C4B63_21g42 – PAB1-binding protein, Trypanosoma cruzi

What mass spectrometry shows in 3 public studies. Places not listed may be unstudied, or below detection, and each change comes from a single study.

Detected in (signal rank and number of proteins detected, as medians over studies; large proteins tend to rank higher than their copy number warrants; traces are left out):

  trypomastigotes  #650 of 2300 (1 study)

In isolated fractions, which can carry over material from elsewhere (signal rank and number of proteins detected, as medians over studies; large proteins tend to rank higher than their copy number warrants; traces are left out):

  cultured cells, soluble fraction  #550 of 2000 (1 study)

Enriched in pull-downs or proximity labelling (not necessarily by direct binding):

  anti-eIF4E4 IP vs control IgG IP, nutritional stress, in immunoprecipitates from Trypanosoma cruzi Dm28c epimastigote lysates: 3x (n=2)
  eIF4E3-GFP pull-down vs GFP alone, nutritional stress, in tag pull-downs from Trypanosoma cruzi Dm28c epimastigotes expressing GFP-tagged proteins: quantified only in E3-GFP stress (n=3)